Title: arg-2 Carbamoyl phosphate synthase arginine-specific small chain, Neurospora crassa

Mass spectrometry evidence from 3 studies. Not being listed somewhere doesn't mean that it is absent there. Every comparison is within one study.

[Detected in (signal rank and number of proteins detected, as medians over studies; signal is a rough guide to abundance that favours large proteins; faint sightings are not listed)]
* mycelium [rank 610 of 3600 (1 study)]
* cultured cells [rank 680 of 3200 (2 studies, 310 to 1100)]
* conidia [rank 800 of 3600 (1 study)]